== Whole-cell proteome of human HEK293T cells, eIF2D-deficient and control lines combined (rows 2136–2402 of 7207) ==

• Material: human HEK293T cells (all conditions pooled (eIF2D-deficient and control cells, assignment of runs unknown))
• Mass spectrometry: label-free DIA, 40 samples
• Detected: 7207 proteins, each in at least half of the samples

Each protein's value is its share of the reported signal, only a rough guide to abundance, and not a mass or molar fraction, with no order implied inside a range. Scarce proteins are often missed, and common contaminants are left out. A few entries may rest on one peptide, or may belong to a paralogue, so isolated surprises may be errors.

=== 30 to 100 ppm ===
gene	protein
AARSD1	Alanyl-tRNA editing protein Aarsd1
ABCD3	ATP-binding cassette sub-family D member 3
ABI1	Abl interactor 1
ACP2	Lysosomal acid phosphatase
ACSL1	Long-chain-fatty-acid--CoA ligase 1
ACSL4/ACSL3	Long-chain-fatty-acid--CoA ligase 4
ACTR1B/ACTR1A	Beta-centractin
AGO2	Protein argonaute-2
AGPAT1	1-acyl-sn-glycerol-3-phosphate acyltransferase alpha
AGTPBP1	Cytosolic carboxypeptidase 1
AHNAK	Neuroblast differentiation-associated protein AHNAK
ANAPC4	Anaphase-promoting complex subunit 4
ANKRD17	Ankyrin repeat domain-containing protein 17
ARF5	ADP-ribosylation factor 5
ARG2	Arginase-2, mitochondrial
ARGLU1	Arginine and glutamate-rich protein 1
ARHGAP1	Rho GTPase-activating protein 1
ARHGEF12	Rho guanine nucleotide exchange factor 12
ARHGEF39	Rho guanine nucleotide exchange factor 39
ATG3	Ubiquitin-like-conjugating enzyme ATG3
AURKB	Aurora kinase B
BAG3	BAG family molecular chaperone regulator 3
BCL7C	B-cell CLL/lymphoma 7 protein family member C
BCS1L	Mitochondrial chaperone BCS1
BLM	RecQ-like DNA helicase BLM
BRD4	Bromodomain-containing protein 4
CARNMT1	Carnosine N-methyltransferase
CCDC38	Coiled-coil domain-containing protein 38
CCDC43	Coiled-coil domain-containing protein 43
CCDC6	Coiled-coil domain-containing protein 6
CCNB1	G2/mitotic-specific cyclin-B1
CCNT1	Cyclin-T1
CERS6	Ceramide synthase 6
CHID1	Chitinase domain-containing protein 1
CIP2A	Protein CIP2A
CIZ1	Cip1-interacting zinc finger protein
CKAP2	Cytoskeleton-associated protein 2
CLIC4	Chloride intracellular channel protein 4
COMMD9	COMM domain-containing protein 9
COPS7A	COP9 signalosome complex subunit 7a
COQ8A	Atypical kinase COQ8A, mitochondrial
COX20	Cytochrome c oxidase assembly protein COX20, mitochondrial
COX7C	Cytochrome c oxidase subunit 7C, mitochondrial
CREB1	Cyclic AMP-responsive element-binding protein 1
CRK	Adapter molecule crk
CTH	Cystathionine gamma-lyase
CTNND1	Catenin delta-1
CUL1	Cullin-1
CWC27	Spliceosome-associated protein CWC27 homolog
CWF19L1	CWF19-like protein 1
CYCS	Cytochrome c
DCAF13	DDB1- and CUL4-associated factor 13
DCTN4	Dynactin subunit 4
DCUN1D5	DCN1-like protein 5
DDX24	ATP-dependent RNA helicase DDX24
DDX41	Probable ATP-dependent RNA helicase DDX41
DHX33	ATP-dependent RNA helicase DHX33
DHX36	ATP-dependent DNA/RNA helicase DHX36
DLGAP5	Disks large-associated protein 5
DPYSL5	Dihydropyrimidinase-related protein 5
DYNLT1	Dynein light chain Tctex-type 1
EHD4/EHD3	EH domain-containing protein 4
ELMO2	Engulfment and cell motility protein 2
EMC7	Endoplasmic reticulum membrane protein complex subunit 7
EMC8	ER membrane protein complex subunit 8
EPB41L3	Band 4.1-like protein 3
ERCC6L	DNA excision repair protein ERCC-6-like
ERGIC1	Endoplasmic reticulum-Golgi intermediate compartment protein 1
ESF1	ESF1 homolog
EXOSC9	Exosome complex component RRP45
F11R	Junctional adhesion molecule A
FAHD2A	Oxaloacetate tautomerase FAHD2A, mitochondrial
FANCD2	Fanconi anemia group D2 protein
FHL1	Four and a half LIM domains protein 1
FTSJ1	tRNA (cytidine(32)/guanosine(34)-2'-O)-methyltransferase
FUCA1	Tissue alpha-L-fucosidase
GBA1	Lysosomal acid glucosylceramidase
GCA	Grancalcin
GCDH	Glutaryl-CoA dehydrogenase, mitochondrial
GEMIN4	Gem-associated protein 4
GLDC	Glycine dehydrogenase (decarboxylating), mitochondrial
GLG1	Golgi apparatus protein 1
GNPNAT1	Glucosamine 6-phosphate N-acetyltransferase
GOLGB1	Golgin subfamily B member 1
GPATCH11	G patch domain-containing protein 11
GPD1L	Glycerol-3-phosphate dehydrogenase 1-like protein
GSS	Glutathione synthetase
HACD2	Very-long-chain (3R)-3-hydroxyacyl-CoA dehydratase 2
HEBP2	Heme-binding protein 2
HGH1	Protein HGH1 homolog
HIKESHI	Protein Hikeshi
HMGA1	High mobility group protein HMG-I/HMG-Y
IBA57	Iron-sulfur cluster assembly factor IBA57, mitochondrial
IFT25	Intraflagellar transport protein 25 homolog
ILK	Scaffold protein ILK
IMP4	U3 small nucleolar ribonucleoprotein protein IMP4
IMPDH1	Inosine-5'-monophosphate dehydrogenase 1
INTS1	Integrator complex subunit 1
IPO11	Importin-11
ISCA2	Iron-sulfur cluster assembly 2 homolog, mitochondrial
ISOC2	Isochorismatase domain-containing protein 2
KDM2A	Lysine-specific demethylase 2A
KIF4A	Chromosome-associated kinesin KIF4A
KLC1	Kinesin light chain 1
LANCL1	Glutathione S-transferase LANCL1
LARP7	La-related protein 7
LNPK	Endoplasmic reticulum junction formation protein lunapark
LPCAT3	Lysophospholipid acyltransferase 5
LRPAP1	Alpha-2-macroglobulin receptor-associated protein
LTV1	Protein LTV1 homolog
MAGED4/MAGED1	Melanoma-associated antigen D4
MAP1B/MAP1A	Microtubule-associated protein 1B
MAP1LC3B2/MAP1LC3B	Microtubule-associated protein 1 light chain 3 beta 2
MAP2K4	Dual specificity mitogen-activated protein kinase kinase 4
MAPK3	Mitogen-activated protein kinase 3
MARCHF5	E3 ubiquitin-protein ligase MARCHF5
MFAP1	Microfibrillar-associated protein 1
MIEN1	Migration and invasion enhancer 1
MMAB	Corrinoid adenosyltransferase MMAB
MMS19	MMS19 nucleotide excision repair protein homolog
MORF4L1	Mortality factor 4-like protein 1
MORF4L2/MORF4L1	Mortality factor 4-like protein 2
MOV10	Helicase MOV-10
MPP1	55 kDa erythrocyte membrane protein
MRPL11	Large ribosomal subunit protein uL11m
MRPL16	Large ribosomal subunit protein uL16m
MRPL27	Large ribosomal subunit protein bL27m
MRPS25	Small ribosomal subunit protein mS25
MRRF	Ribosome-recycling factor, mitochondrial
MT-ATP8	ATP synthase F(0) complex subunit 8
MTA1	Metastasis-associated protein MTA1
MTFP1	Mitochondrial fission process protein 1
MYEF2	Myelin expression factor 2
MYH11	Myosin-11
MYL1/MYL3	Myosin light chain 1/3, skeletal muscle isoform
MYO3B	Myosin-IIIb
NAA20	N-alpha-acetyltransferase 20
NACC1	Nucleus accumbens-associated protein 1
NBAS	NBAS subunit of NRZ tethering complex
NDUFB9	NADH dehydrogenase [ubiquinone] 1 beta subcomplex subunit 9
NENF	Neudesin
NGDN	Neuroguidin
NHLRC2	NHL repeat-containing protein 2
NIPSNAP1	Protein NipSnap homolog 1
NIT2	Omega-amidase NIT2
NME3	Nucleoside diphosphate kinase 3
NOA1	Nitric oxide-associated protein 1
NOL12	Nucleolar protein 12
NOL9	Polynucleotide 5'-hydroxyl-kinase NOL9
NOP16	Nucleolar protein 16
NT5C	5'(3')-deoxyribonucleotidase, cytosolic type
NT5C3A	Cytosolic 5'-nucleotidase 3A
NUDT11	Diphosphoinositol polyphosphate phosphohydrolase 3-beta
NUDT4	Diphosphoinositol polyphosphate phosphohydrolase 2
NUFIP2	FMR1-interacting protein NUFIP2
NUTF2	Nuclear transport factor 2
OGA	Protein O-GlcNAcase
ORC3	Origin recognition complex subunit 3
OSBP	Oxysterol-binding protein 1
OXCT1	Succinyl-CoA:3-ketoacid coenzyme A transferase 1, mitochondrial
P3H3	Prolyl 3-hydroxylase 3
PAK1IP1	p21-activated protein kinase-interacting protein 1
PARN	Poly(A)-specific ribonuclease PARN
PBRM1	Protein polybromo-1
PDCD4	Programmed cell death protein 4
PDE6D	Retinal rod rhodopsin-sensitive cGMP 3',5'-cyclic phosphodiesterase subunit delta
PDS5A	Sister chromatid cohesion protein PDS5 homolog A
PFN2	Profilin-2
PGM2	Phosphopentomutase
PIGK	GPI-anchor transamidase
PLOD3	Multifunctional procollagen lysine hydroxylase and glycosyltransferase LH3
PLRG1	Pleiotropic regulator 1
PLS1	Plastin-1
PMF1	Polyamine-modulated factor 1
POLA1	DNA polymerase alpha catalytic subunit
POLD1	DNA polymerase delta catalytic subunit
POLE3	DNA polymerase epsilon subunit 3
POLR2J	DNA-directed RNA polymerase II subunit RPB11-a
POLR3F	DNA-directed RNA polymerase III subunit RPC6
PPIL4	Peptidyl-prolyl cis-trans isomerase-like 4
PPP1R10	Serine/threonine-protein phosphatase 1 regulatory subunit 10
PRIM2	DNA primase large subunit
PRKCI	Protein kinase C iota type
PRMT3	Protein arginine N-methyltransferase 3
PRPF38B	Pre-mRNA-splicing factor 38B
PRPS1	Ribose-phosphate pyrophosphokinase 1
PRPSAP2/PRPSAP1	Phosphoribosyl pyrophosphate synthase-associated protein 2
PSMG1	Proteasome assembly chaperone 1
PTMA	Prothymosin alpha
RAB31/RAB22A	Ras-related protein Rab-31
RAB9A/RAB9B	Ras-related protein Rab-9A
RACGAP1	Rac GTPase-activating protein 1
RAD18	E3 ubiquitin-protein ligase RAD18
RAI14	Ankycorbin
RBM5	RNA-binding protein 5
RHOT2	Mitochondrial Rho GTPase 2
RNASEH2A	Ribonuclease H2 subunit A
RNMT	mRNA cap guanine-N(7) methyltransferase
RO60	RNA-binding protein RO60
RPL36A/RPL36AL	Large ribosomal subunit protein eL42
RPP30	Ribonuclease P protein subunit p30
RPS6KA3/RPS6KA1	Ribosomal protein S6 kinase alpha-3
RRP36	Ribosomal RNA processing protein 36 homolog
RRP9	U3 small nucleolar RNA-interacting protein 2
RUFY1	RUN and FYVE domain-containing protein 1
S100A13	Protein S100-A13
SCARB1	Scavenger receptor class B member 1
SCCPDH	Saccharopine dehydrogenase-like oxidoreductase
SCYL2	SCY1-like protein 2
SDCBP	Syntenin-1
SEC13	Protein SEC13 homolog
SEH1L	Nucleoporin SEH1
SF3B4	Splicing factor 3B subunit 4
SKIC8	Superkiller complex protein 8
SMARCA1	SWI/SNF-related matrix-associated actin-dependent regulator of chromatin subfamily A member 1
SMCHD1	Structural maintenance of chromosomes flexible hinge domain-containing protein 1
SMPD4	Sphingomyelin phosphodiesterase 4
SNRNP27	U4/U6.U5 small nuclear ribonucleoprotein 27 kDa protein
SNX6	Sorting nexin-6
SPECC1L	Cytospin-A
SRFBP1	Serum response factor-binding protein 1
SSNA1	Microtubule nucleation factor SSNA1
SSU72	RNA polymerase II subunit A C-terminal domain phosphatase SSU72
STRN	Striatin
STX5	Syntaxin-5
SUCLA2	Succinate--CoA ligase [ADP-forming] subunit beta, mitochondrial
SUGP2	SURP and G-patch domain-containing protein 2
SUMF2	Inactive C-alpha-formylglycine-generating enzyme 2
SUPT4H1	Transcription elongation factor SPT4
TARBP2	RISC-loading complex subunit TARBP2
TBCB	Tubulin-folding cofactor B
TBCD	Tubulin-specific chaperone D
TBL2	Transducin beta-like protein 2
TFIP11	Tuftelin-interacting protein 11
THOC7	THO complex subunit 7
THUMPD1	THUMP domain-containing protein 1
TIMM17B	Mitochondrial import inner membrane translocase subunit Tim17-B
TIPRL	TIP41-like protein
TMCO1	Calcium load-activated calcium channel
TMED1	Transmembrane emp24 domain-containing protein 1
TMEM165	Putative divalent cation/proton antiporter TMEM165
TPP2	Tripeptidyl-peptidase 2
TPRKB	EKC/KEOPS complex subunit TPRKB
TRAPPC3	Trafficking protein particle complex subunit 3
TRIP12	E3 ubiquitin-protein ligase TRIP12
TRUB1	Pseudouridylate synthase TRUB1
TUBB6	Tubulin beta-6 chain
TXNRD1	Thioredoxin reductase 1, cytoplasmic
UBAP2L	Ubiquitin-associated protein 2-like
UBE2A	Ubiquitin-conjugating enzyme E2 A
UBE4A	Ubiquitin conjugation factor E4 A
UBXN7	UBX domain-containing protein 7
UFL1	E3 UFM1-protein ligase 1
UQCC3	Ubiquinol-cytochrome-c reductase complex assembly factor 3
UTP15	U3 small nucleolar RNA-associated protein 15 homolog
UTP25	U3 small nucleolar RNA-associated protein 25 homolog
UTP3	Something about silencing protein 10
VKORC1L1	Vitamin K epoxide reductase complex subunit 1-like protein 1
WASHC3	WASH complex subunit 3
WWP2/ITCH/WWP1	NEDD4-like E3 ubiquitin-protein ligase WWP2
YIPF4	Protein YIPF4
YY1	Transcriptional repressor protein YY1
ZC3H4	Zinc finger CCCH domain-containing protein 4
ZIC2	Zinc finger protein ZIC 2
ZMPSTE24	CAAX prenyl protease 1 homolog
ZNF428	Zinc finger protein 428
ZNF622	Cytoplasmic 60S subunit biogenesis factor ZNF622